Protein content of SDS-decellularized adult zebrafish heart ventricles [1-182 of 364]

Adult zebrafish ventricles were pooled and put through a full SDS decellularization protocol, intended to wash out cells and leave behind the extracellular matrix, the scaffold of collagens and glycoproteins surrounding cardiac cells. Zebrafish can regenerate their heart after injury, and this matrix preparation was designed to allow study of how the scaffold changes during that process.

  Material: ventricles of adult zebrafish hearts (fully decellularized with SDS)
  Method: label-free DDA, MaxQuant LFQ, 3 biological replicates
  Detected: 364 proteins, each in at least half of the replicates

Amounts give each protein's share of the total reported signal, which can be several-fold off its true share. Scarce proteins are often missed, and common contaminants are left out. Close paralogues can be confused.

{"Symbol": "vmhcl", "Accession": "F1QSE1", "Name": "Myosin heavy chain 7-like", "Abundance (%)": 28}
{"Symbol": "ttna", "Accession": "A5X6X5", "Name": "Titin a", "Abundance (%)": 13}
{"Symbol": "ttnb", "Accession": "G1K2X0", "Name": "Titin, tandem duplicate 1", "Abundance (%)": 9.5}
{"Symbol": "actc1a", "Accession": "Q6IQR3", "Name": "Actin, alpha, cardiac muscle 1a", "Abundance (%)": 4.6}
{"Symbol": "col6a3", "Accession": "F1Q4X1", "Name": "Collagen, type VI, alpha 3", "Abundance (%)": 2.3}
{"Symbol": "atp5b", "Accession": "A8WGC6", "Name": "ATP synthase subunit beta", "Abundance (%)": 2.2}
{"Symbol": "atp5a1", "Accession": "Q08BA1", "Name": "ATP synthase subunit alpha", "Abundance (%)": 1.5}
{"Symbol": "cmlc1", "Accession": "Q5XJC3", "Name": "Cardiac myosin light chain-1", "Abundance (%)": 1.3}
{"Symbol": "col6a1", "Accession": "F1Q6P3", "Name": "Collagen, type VI, alpha 1", "Abundance (%)": 1.2}
{"Symbol": "vmhc", "Accession": "Q9PVE1", "Name": "Ventricular myosin heavy chain", "Abundance (%)": 1.2}
{"Symbol": "slc25a5", "Accession": "Q8JHI0", "Name": "Solute carrier family 25 (mitochondrial carrier", "Abundance (%)": 1.1}
{"Symbol": "desma", "Accession": "Q568U6", "Name": "Desm protein", "Abundance (%)": 0.99}
{"Symbol": "mb", "Accession": "Q6VN46", "Name": "Myoglobin", "Abundance (%)": 0.92}
{"Symbol": "col6a2", "Accession": "E7FCV8", "Name": "Collagen, type VI, alpha 2", "Abundance (%)": 0.91}
{"Symbol": "vdac2", "Accession": "Q8AWD0", "Name": "Vdac2 protein", "Abundance (%)": 0.86}
{"Symbol": "mybpc3", "Accession": "A0A1L1QZU5", "Name": "Myosin-binding protein C, cardiac", "Abundance (%)": 0.75}
{"Symbol": "col6a6", "Accession": "F1Q924", "Name": "Collagen, type VI, alpha 4a", "Abundance (%)": 0.75}
{"Symbol": "fn1b", "Accession": "A2CEW3", "Name": "Fibronectin 1b", "Abundance (%)": 0.68}
{"Symbol": "tpm4a", "Accession": "Q5U3J6", "Name": "Tropomyosin 4a", "Abundance (%)": 0.61}
{"Symbol": "actn2b", "Accession": "Q2YDR5", "Name": "Actinin, alpha 2b", "Abundance (%)": 0.6}
{"Symbol": "aco2", "Accession": "Q6PEI6", "Name": "Aconitate hydratase, mitochondrial", "Abundance (%)": 0.6}
{"Symbol": "col1a2", "Accession": "Q6IQX2", "Name": "Procollagen type I alpha 2 chain", "Abundance (%)": 0.6}
{"Symbol": "mdh2", "Accession": "Q7T334", "Name": "Malate dehydrogenase", "Abundance (%)": 0.59}
{"Symbol": "zgc:153409", "Accession": "Q0D294", "Name": "Histone H4", "Abundance (%)": 0.58}
{"Symbol": "si:dkey-261m9.6", "Accession": "X1WHF1", "Name": "Histone H2B", "Abundance (%)": 0.58}
{"Symbol": "fgb", "Accession": "Q6NYE1", "Name": "Fibrinogen beta chain", "Abundance (%)": 0.55}
{"Symbol": "myl7", "Accession": "Q801M3", "Name": "Myosin light chain 2 Mlc2a", "Abundance (%)": 0.54}
{"Symbol": "postna", "Accession": "E7F5I3", "Name": "Periostin, osteoblast-specific factor a", "Abundance (%)": 0.51}
{"Symbol": "spna2", "Accession": "A3FG33", "Name": "Spectrin alpha, non-erythrocytic 1", "Abundance (%)": 0.48}
{"Symbol": "hspg2", "Accession": "F1R5K7", "Name": "Heparan sulfate proteoglycan 2", "Abundance (%)": 0.45}
{"Symbol": "vdac3", "Accession": "Q6P0S2", "Name": "Voltage-dependent anion channel 3", "Abundance (%)": 0.45}
{"Symbol": "atp1a1a.1", "Accession": "Q9DGL6", "Name": "Sodium/potassium-transporting ATPase subunit alpha", "Abundance (%)": 0.43}
{"Symbol": "idh2", "Accession": "Q7ZUP6", "Name": "Isocitrate dehydrogenase", "Abundance (%)": 0.4}
{"Symbol": "fgg", "Accession": "Q7ZVG7", "Name": "Fgg protein", "Abundance (%)": 0.4}
{"Symbol": "flnca", "Accession": "A0A0R4IUS4", "Name": "Filamin C, gamma a (actin-binding protein 280)", "Abundance (%)": 0.4}
{"Symbol": "sptb", "Accession": "F1QQE5", "Name": "Spectrin beta chain", "Abundance (%)": 0.39}
{"Symbol": "ckmt2b", "Accession": "Q6PC86", "Name": "Creatine kinase, mitochondrial 2 (Sarcomeric)", "Abundance (%)": 0.39}
{"Symbol": "A0A0R4IGQ8", "Accession": "A0A0R4IGQ8", "Name": "Myomesin 1b", "Abundance (%)": 0.39}
{"Symbol": "got2a", "Accession": "Q7SYK7", "Name": "Aspartate aminotransferase, mitochondrial", "Abundance (%)": 0.36}
{"Symbol": "ba2", "Accession": "Q90485", "Name": "Hemoglobin subunit beta-2", "Abundance (%)": 0.35}
{"Symbol": "atp5ib", "Accession": "A2ARG7", "Name": "ATP synthase membrane subunit eb", "Abundance (%)": 0.34}
{"Symbol": "vwf", "Accession": "E7F9Z1", "Name": "von Willebrand factor", "Abundance (%)": 0.33}
{"Symbol": "myh7bb", "Accession": "E9QF07", "Name": "Myosin, heavy chain 7B, cardiac muscle, beta b", "Abundance (%)": 0.32}
{"Symbol": "myh6", "Accession": "Q6YJK1", "Name": "Myosin, heavy chain 6, cardiac muscle, alpha", "Abundance (%)": 0.32}
{"Symbol": "ahnak", "Accession": "F1QZ50", "Name": "AHNAK nucleoprotein", "Abundance (%)": 0.31}
{"Symbol": "atp2a2a", "Accession": "Q7ZW18", "Name": "Calcium-transporting ATPase", "Abundance (%)": 0.3}
{"Symbol": "LOC402880", "Accession": "F1R6I1", "Name": "LOC402880 protein", "Abundance (%)": 0.29}
{"Symbol": "gapdh", "Accession": "Q5XJ10", "Name": "Glyceraldehyde-3-phosphate dehydrogenase", "Abundance (%)": 0.26}
{"Symbol": "acadvl", "Accession": "Q7T2C2", "Name": "Acyl-Coenzyme A dehydrogenase, very long chain", "Abundance (%)": 0.25}
{"Symbol": "nnt", "Accession": "Q6NYQ7", "Name": "Nicotinamide nucleotide transhydrogenase", "Abundance (%)": 0.24}
{"Symbol": "fga", "Accession": "B8A5L6", "Name": "Fibrinogen alpha chain", "Abundance (%)": 0.24}
{"Symbol": "zgc:56235", "Accession": "Q7ZV39", "Name": "Non-selective voltage-gated ion channel VDAC3", "Abundance (%)": 0.22}
{"Symbol": "aldoaa", "Accession": "Q803Q7", "Name": "Fructose-bisphosphate aldolase", "Abundance (%)": 0.22}
{"Symbol": "h2az2a", "Accession": "Q71PD7", "Name": "Histone H2A.V", "Abundance (%)": 0.22}
{"Symbol": "postnb", "Accession": "Q75U66", "Name": "Periostin", "Abundance (%)": 0.22}
{"Symbol": "A0A2R9YJH5", "Accession": "A0A2R9YJH5", "Name": "Creatine kinase, mitochondrial 2a (sarcomeric)", "Abundance (%)": 0.21}
{"Symbol": "cox5b2", "Accession": "Q0P3U4", "Name": "Cytochrome c oxidase subunit Vb 2", "Abundance (%)": 0.2}
{"Symbol": "acsl1b", "Accession": "Q6DEJ3", "Name": "Long-chain-fatty-acid--CoA ligase", "Abundance (%)": 0.19}
{"Symbol": "itih2", "Accession": "Q5RH29", "Name": "Inter-alpha-trypsin inhibitor heavy chain 2", "Abundance (%)": 0.19}
{"Symbol": "pygmb", "Accession": "E7EXT3", "Name": "Alpha-1,4 glucan phosphorylase", "Abundance (%)": 0.19}
{"Symbol": "hadhaa", "Accession": "A7YT47", "Name": "Hadha protein", "Abundance (%)": 0.18}
{"Symbol": "hbaa1", "Accession": "Q7SZV9", "Name": "Novel alpha-globin", "Abundance (%)": 0.17}
{"Symbol": "hadhb", "Accession": "Q7ZTH6", "Name": "Hydroxyacyl-Coenzyme A dehydrogenase/3-ketoacyl-Coenzyme A thiolase/enoyl-Coenzyme A hydratase (Trifunctional protein), beta subunit", "Abundance (%)": 0.17}
{"Symbol": "hk1", "Accession": "Q7ZUM3", "Name": "Hexokinase 1", "Abundance (%)": 0.17}
{"Symbol": "anxa6", "Accession": "A8KBY8", "Name": "Annexin", "Abundance (%)": 0.16}
{"Symbol": "ckma", "Accession": "A2BHA3", "Name": "Creatine kinase, muscle a", "Abundance (%)": 0.16}
{"Symbol": "tnnt2a", "Accession": "F1R0K6", "Name": "Cardiac troponin T", "Abundance (%)": 0.16}
{"Symbol": "pgk1", "Accession": "Q7ZV29", "Name": "Phosphoglycerate kinase", "Abundance (%)": 0.15}
{"Symbol": "plecb", "Accession": "A0A0R4IJ71", "Name": "Plectin b", "Abundance (%)": 0.15}
{"Symbol": "cox6c", "Accession": "Q6ZM23", "Name": "Si:ch211-239j9.2 protein", "Abundance (%)": 0.15}
{"Symbol": "glud1b", "Accession": "Q6P3L9", "Name": "Glutamate dehydrogenase 1b", "Abundance (%)": 0.14}
{"Symbol": "pdhb", "Accession": "Q7T368", "Name": "Pyruvate dehydrogenase (Lipoamide) beta", "Abundance (%)": 0.14}
{"Symbol": "lamc1", "Accession": "Q1LVF0", "Name": "Laminin subunit gamma-1", "Abundance (%)": 0.14}
{"Symbol": "ldhba", "Accession": "Q9PVK4", "Name": "L-lactate dehydrogenase B-A chain", "Abundance (%)": 0.13}
{"Symbol": "col4a2", "Accession": "A0A0H2UKP2", "Name": "Collagen, type IV, alpha 2", "Abundance (%)": 0.13}
{"Symbol": "sorbs2a", "Accession": "F1QI09", "Name": "Sorbin and SH3 domain-containing 2a", "Abundance (%)": 0.13}
{"Symbol": "slc25a12", "Accession": "Q6PFM3", "Name": "Solute carrier family 25 (aspartate/glutamate carrier), member 12", "Abundance (%)": 0.13}
{"Symbol": "A0A0G2L1F5", "Accession": "A0A0G2L1F5", "Name": "Spectrin beta chain", "Abundance (%)": 0.13}
{"Symbol": "vdac1", "Accession": "Q6NWC1", "Name": "Vdac1 protein", "Abundance (%)": 0.13}
{"Symbol": "actba", "Accession": "Q7ZVI7", "Name": "Actin, cytoplasmic 1", "Abundance (%)": 0.13}
{"Symbol": "ubb", "Accession": "Q3B7P7", "Name": "Ubiquitin B", "Abundance (%)": 0.12}
{"Symbol": "si:ch1073-139a18.1", "Accession": "E9QDE7", "Name": "Nicotinamide nucleotide transhydrogenase 2", "Abundance (%)": 0.12}
{"Symbol": "dspb", "Accession": "A0A8M9PQ61", "Name": "Desmoplakin-B", "Abundance (%)": 0.12}
{"Symbol": "si:ch211-236l14.3", "Accession": "K7DY29", "Name": "Carnitine palmitoyltransferase 1Ab (liver)", "Abundance (%)": 0.12}
{"Symbol": "ogdha", "Accession": "F1Q5B8", "Name": "Oxoglutarate (alpha-ketoglutarate) dehydrogenase a (lipoamide)", "Abundance (%)": 0.12}
{"Symbol": "emilin1a", "Accession": "F1QC17", "Name": "EMILIN-1-A", "Abundance (%)": 0.12}
{"Symbol": "hadhab", "Accession": "A3KMH5", "Name": "Hydroxyacyl-CoA dehydrogenase trifunctional multienzyme complex subunit alpha b", "Abundance (%)": 0.11}
{"Symbol": "eno3", "Accession": "Q6TH14", "Name": "Enolase 1, (Alpha)", "Abundance (%)": 0.11}
{"Symbol": "atp5o", "Accession": "Q6DRD1", "Name": "ATP synthase oligomycin sensitivity conferral protein", "Abundance (%)": 0.1}
{"Symbol": "uqcr10", "Accession": "A0A0G2L2Q2", "Name": "Ubiquinol-cytochrome c reductase, complex III subunit X", "Abundance (%)": 0.1}
{"Symbol": "uqcrc2b", "Accession": "Q6IQ59", "Name": "Ubiquinol-cytochrome c reductase core protein 2b", "Abundance (%)": 0.099}
{"Symbol": "si:dkey-28b4.8", "Accession": "F1Q7N8", "Name": "Calcium-transporting ATPase", "Abundance (%)": 0.099}
{"Symbol": "eno1a", "Accession": "A0A2R8Q1X2", "Name": "Enolase 1a, (alpha)", "Abundance (%)": 0.097}
{"Symbol": "slc8a1a", "Accession": "F1R4F4", "Name": "Slc8a1a protein", "Abundance (%)": 0.093}
{"Symbol": "got2b", "Accession": "Q7ZWF5", "Name": "Aspartate aminotransferase", "Abundance (%)": 0.092}
{"Symbol": "uqcrfs1", "Accession": "A7MCR1", "Name": "Cytochrome b-c1 complex subunit Rieske, mitochondrial", "Abundance (%)": 0.091}
{"Symbol": "CH211-232P17.2-001", "Accession": "A3KPN2", "Name": "Novel protein similar to vertebrate pentaxin-related", "Abundance (%)": 0.088}
{"Symbol": "krt8", "Accession": "Q6NWF6", "Name": "Keratin, type II cytoskeletal 8", "Abundance (%)": 0.087}
{"Symbol": "hspb1", "Accession": "A4VAK4", "Name": "Heat shock protein, alpha-crystallin-related, 1", "Abundance (%)": 0.087}
{"Symbol": "immt", "Accession": "Q6PFS4", "Name": "MICOS complex subunit MIC60", "Abundance (%)": 0.083}
{"Symbol": "pkma", "Accession": "A0A0R4IGP6", "Name": "Pyruvate kinase", "Abundance (%)": 0.082}
{"Symbol": "sucla2", "Accession": "Q6PBI0", "Name": "Succinate--CoA ligase", "Abundance (%)": 0.079}
{"Symbol": "acaa2", "Accession": "Q7ZVG1", "Name": "Acetyl-CoA acyltransferase 2", "Abundance (%)": 0.079}
{"Symbol": "slc25a3b", "Accession": "A0A2R8RYH8", "Name": "Solute carrier family 25 (mitochondrial carrier", "Abundance (%)": 0.077}
{"Symbol": "mdh1aa", "Accession": "Q7T3D9", "Name": "Malate dehydrogenase", "Abundance (%)": 0.077}
{"Symbol": "acat1", "Accession": "Q6AZA0", "Name": "Acetyl-CoA acetyltransferase, mitochondrial", "Abundance (%)": 0.077}
{"Symbol": "cox7a1", "Accession": "Q08CE7", "Name": "Cytochrome c oxidase subunit 7A1, mitochondrial", "Abundance (%)": 0.076}
{"Symbol": "eef1a", "Accession": "Q92005", "Name": "Elongation factor 1-alpha", "Abundance (%)": 0.075}
{"Symbol": "ank3b", "Accession": "F1QNB3", "Name": "Ankyrin 3b", "Abundance (%)": 0.073}
{"Symbol": "col1a1a", "Accession": "Q6U1J5", "Name": "Col1a1 protein", "Abundance (%)": 0.072}
{"Symbol": "palm1b", "Accession": "Q6PGZ2", "Name": "Paralemmin-1", "Abundance (%)": 0.072}
{"Symbol": "srl", "Accession": "A0A0R4IRI3", "Name": "Sarcalumenin", "Abundance (%)": 0.071}
{"Symbol": "popdc1", "Accession": "Q5PQZ7", "Name": "Popeye domain-containing protein 1", "Abundance (%)": 0.071}
{"Symbol": "tnni1b", "Accession": "Q5PR62", "Name": "Troponin I type 1b (skeletal, slow)", "Abundance (%)": 0.071}
{"Symbol": "A0A140LGX4", "Accession": "A0A140LGX4", "Name": "Obscurin, cytoskeletal calmodulin and titin-interacting RhoGEF b", "Abundance (%)": 0.07}
{"Symbol": "OTTDARP00000002008", "Accession": "Q6ZM17", "Name": "Novel protein similar to zebrafish hemoglobin alpha-adult 1 (Hbaa1)", "Abundance (%)": 0.068}
{"Symbol": "dlat", "Accession": "Q804C3", "Name": "Acetyltransferase component of pyruvate dehydrogenase complex", "Abundance (%)": 0.067}
{"Symbol": "etfa", "Accession": "Q7ZUS9", "Name": "Electron transfer flavoprotein subunit alpha", "Abundance (%)": 0.066}
{"Symbol": "emilin1b", "Accession": "A0A2R8QNB5", "Name": "Elastin microfibril interfacer 1b", "Abundance (%)": 0.066}
{"Symbol": "hspa8", "Accession": "Q90473", "Name": "Heat shock cognate 71 kDa protein", "Abundance (%)": 0.063}
{"Symbol": "cs", "Accession": "Q7ZVY5", "Name": "Citrate synthase, mitochondrial", "Abundance (%)": 0.063}
{"Symbol": "decr1", "Accession": "Q6DHE7", "Name": "", "Abundance (%)": 0.063}
{"Symbol": "got1", "Accession": "Q7ZUW8", "Name": "Aspartate aminotransferase", "Abundance (%)": 0.063}
{"Symbol": "pdha1a", "Accession": "Q6P948", "Name": "Pyruvate dehydrogenase E1 component subunit alpha", "Abundance (%)": 0.061}
{"Symbol": "myhb", "Accession": "F1QVX3", "Name": "Myosin, heavy chain b", "Abundance (%)": 0.061}
{"Symbol": "atp5l", "Accession": "Q6P6E0", "Name": "ATP synthase, H+-transporting, mitochondrial F0 complex, subunit g", "Abundance (%)": 0.061}
{"Symbol": "aldh2.2", "Accession": "Q6TH48", "Name": "Aldh2b protein", "Abundance (%)": 0.061}
{"Symbol": "arvcfb", "Accession": "A2BGY1", "Name": "ARVCF, delta catenin family member b", "Abundance (%)": 0.06}
{"Symbol": "ndufs1", "Accession": "F1RDA6", "Name": "INO80 complex subunit D-B", "Abundance (%)": 0.06}
{"Symbol": "phb", "Accession": "Q7T1D8", "Name": "Prohibitin", "Abundance (%)": 0.059}
{"Symbol": "ldb3a", "Accession": "A0A2R8S0G7", "Name": "LIM domain binding 3a", "Abundance (%)": 0.059}
{"Symbol": "pccb", "Accession": "B0V0X1", "Name": "Propionyl-CoA carboxylase subunit beta", "Abundance (%)": 0.058}
{"Symbol": "esyt1b", "Accession": "F6NZP4", "Name": "Extended synaptotagmin-like protein 1b", "Abundance (%)": 0.057}
{"Symbol": "pcca", "Accession": "Q6DGE2", "Name": "Propionyl-CoA carboxylase alpha chain, mitochondrial", "Abundance (%)": 0.057}
{"Symbol": "atp5f1", "Accession": "Q5XJJ3", "Name": "ATP synthase, H+ transporting, mitochondrial F0 complex, subunit b, isoform 1", "Abundance (%)": 0.056}
{"Symbol": "tln2a", "Accession": "A0A0R4IIA7", "Name": "Talin 2a", "Abundance (%)": 0.054}
{"Symbol": "add3a", "Accession": "Q1LUP2", "Name": "Add3a protein", "Abundance (%)": 0.053}
{"Symbol": "A0A0R4IP30", "Accession": "A0A0R4IP30", "Name": "Sorbin and SH3 domain-containing 1", "Abundance (%)": 0.051}
{"Symbol": "fabp3", "Accession": "Q8UVG7", "Name": "Fatty acid-binding protein 3, muscle and heart", "Abundance (%)": 0.051}
{"Symbol": "h3f3a/zgc:113984", "Accession": "Q6PI20", "Name": "Histone H3.3", "Abundance (%)": 0.05}
{"Symbol": "aldoab", "Accession": "Q6P043", "Name": "Fructose-bisphosphate aldolase", "Abundance (%)": 0.05}
{"Symbol": "tuba8l4", "Accession": "Q7ZVI6", "Name": "Tubulin alpha chain", "Abundance (%)": 0.05}
{"Symbol": "dlst", "Accession": "Q7ZVL3", "Name": "Uncharacterized protein", "Abundance (%)": 0.05}
{"Symbol": "prdx3", "Accession": "Q5BJB9", "Name": "Prdx3 protein", "Abundance (%)": 0.049}
{"Symbol": "aldh6a1", "Accession": "Q6DHT4", "Name": "Aldehyde dehydrogenase 6 family, member A1", "Abundance (%)": 0.049}
{"Symbol": "hadh", "Accession": "Q6DI22", "Name": "Hydroxyacyl-CoA dehydrogenase", "Abundance (%)": 0.049}
{"Symbol": "uqcrc2a", "Accession": "F1QJE0", "Name": "Ubiquinol-cytochrome c reductase core protein 2a", "Abundance (%)": 0.048}
{"Symbol": "cox5ab", "Accession": "A0A0R4IVC8", "Name": "Cytochrome c oxidase subunit Vab", "Abundance (%)": 0.047}
{"Symbol": "crip2l", "Accession": "Q5XJK3", "Name": "Cysteine-rich protein 2-like", "Abundance (%)": 0.047}
{"Symbol": "aifm1", "Accession": "F1RBU0", "Name": "Apoptosis-inducing factor, mitochondrion-associated 1", "Abundance (%)": 0.047}
{"Symbol": "popdc2", "Accession": "Q6JWV8", "Name": "Popeye domain-containing 2", "Abundance (%)": 0.046}
{"Symbol": "csrp3", "Accession": "F1QJC0", "Name": "Cysteine and glycine-rich protein 3 (cardiac LIM protein)", "Abundance (%)": 0.046}
{"Symbol": "pleca", "Accession": "A5WV02", "Name": "Plectin a", "Abundance (%)": 0.044}
{"Symbol": "atp5c1", "Accession": "Q6P959", "Name": "ATP synthase subunit gamma", "Abundance (%)": 0.044}
{"Symbol": "msna", "Accession": "Q66I42", "Name": "Moesin a", "Abundance (%)": 0.044}
{"Symbol": "hsd17b10", "Accession": "Q5XJS8", "Name": "Hsd17b10 protein", "Abundance (%)": 0.044}
{"Symbol": "atp1a3b", "Accession": "Q4KMK4", "Name": "Sodium/potassium-transporting ATPase subunit alpha", "Abundance (%)": 0.044}
{"Symbol": "CR847973.1", "Accession": "E7EYE1", "Name": "Myomesin 2a", "Abundance (%)": 0.044}
{"Symbol": "pfkmb", "Accession": "A4QNV1", "Name": "ATP-dependent 6-phosphofructokinase", "Abundance (%)": 0.044}
{"Symbol": "ldha", "Accession": "Q9PVK5", "Name": "L-lactate dehydrogenase A chain", "Abundance (%)": 0.043}
{"Symbol": "lama4", "Accession": "Q2TJF5", "Name": "Laminin, alpha 4", "Abundance (%)": 0.043}
{"Symbol": "A0A140LFP0", "Accession": "A0A140LFP0", "Name": "Obscurin, cytoskeletal calmodulin and titin-interacting RhoGEF b", "Abundance (%)": 0.042}
{"Symbol": "col1a1b", "Accession": "Q6PEI9", "Name": "Collagen, type I, alpha 3", "Abundance (%)": 0.042}
{"Symbol": "tfa", "Accession": "B8JL43", "Name": "Serotransferrin", "Abundance (%)": 0.041}
{"Symbol": "dldh", "Accession": "Q803L1", "Name": "Dihydrolipoyl dehydrogenase", "Abundance (%)": 0.041}
{"Symbol": "cp", "Accession": "Q7ZU12", "Name": "Ceruloplasmin", "Abundance (%)": 0.04}
{"Symbol": "zgc:153887", "Accession": "Q08BE3", "Name": "Zgc:153887 protein", "Abundance (%)": 0.04}
{"Symbol": "mtch2", "Accession": "Q9PUL9", "Name": "Mitochondrial carrier homolog 2", "Abundance (%)": 0.04}
{"Symbol": "slc25a11", "Accession": "Q6IQ89", "Name": "Mitochondrial 2-oxoglutarate/malate carrier protein", "Abundance (%)": 0.039}
{"Symbol": "mt-nd1", "Accession": "Q9MIZ0", "Name": "NADH-ubiquinone oxidoreductase chain 1", "Abundance (%)": 0.039}
{"Symbol": "cyc", "Accession": "Q6IQM2", "Name": "Cytochrome c", "Abundance (%)": 0.038}
{"Symbol": "eci1", "Accession": "A3KNV0", "Name": "Dci protein", "Abundance (%)": 0.038}
{"Symbol": "A0A0H2UKN4", "Accession": "A0A0H2UKN4", "Name": "Utrophin", "Abundance (%)": 0.038}
{"Symbol": "A0A2R8Q8V8", "Accession": "A0A2R8Q8V8", "Name": "", "Abundance (%)": 0.036}
{"Symbol": "fhl1a", "Accession": "Q6GQL7", "Name": "Four and a half LIM domains protein 1", "Abundance (%)": 0.036}
{"Symbol": "atp5h", "Accession": "Q6PC77", "Name": "ATP synthase subunit d, mitochondrial", "Abundance (%)": 0.036}
{"Symbol": "atp5j", "Accession": "B8JM34", "Name": "ATP synthase-coupling factor 6, mitochondrial", "Abundance (%)": 0.036}
{"Symbol": "ryr2b", "Accession": "A0A0R4IKT8", "Name": "Ryanodine receptor 2b (cardiac)", "Abundance (%)": 0.036}
{"Symbol": "tubb4b", "Accession": "Q6P5M9", "Name": "Tubulin beta chain", "Abundance (%)": 0.036}
{"Symbol": "mgst3", "Accession": "Q7ZUH8", "Name": "Microsomal glutathione S-transferase 3a", "Abundance (%)": 0.036}
{"Symbol": "fhl2a", "Accession": "Q6AZB7", "Name": "Four and a half LIM domains 2a", "Abundance (%)": 0.035}
{"Symbol": "obscnb", "Accession": "X1WFS0", "Name": "Obscurin, cytoskeletal calmodulin and titin-interacting RhoGEF b", "Abundance (%)": 0.035}

Large insoluble sarcomeric proteins, especially myosin heavy chain and titin, still top the list, so this preparation is enriched for matrix rather than being pure matrix. Collagen VI chains, collagen I, fibronectin 1b, periostin, perlecan, laminins and von Willebrand factor are prominent matrix components. Fibrinogen chains point to clotted blood proteins trapped in the scaffold.